**PRPS21 Chloroplast ribosomal protein S21, Chlamydomonas reinhardtii**

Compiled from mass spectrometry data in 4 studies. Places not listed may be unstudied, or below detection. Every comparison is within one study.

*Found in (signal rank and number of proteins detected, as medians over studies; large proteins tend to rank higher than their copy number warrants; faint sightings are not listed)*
- cultured cells; rank 1600 of 3000 (3 studies, 1600 to 1900)

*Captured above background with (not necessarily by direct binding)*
- HA-tagged uS3 pull-down (chloramphenicol) vs wild-type untagged control pull-down [anti-HA pull-downs from Chlamydomonas reinhardtii cells]: quantified only in uS3 chloramphenicol (n=3)

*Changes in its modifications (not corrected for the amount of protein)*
- S144 phosphorylation (CHLRE_01g017300v5): high light for 24 h vs normal light [Chlamydomonas reinhardtii cells grown photoautotrophically in TP medium (strains CC-124, CC-125 and CC-4375 IFT46::YFP)]: 1.6× lower (n=12)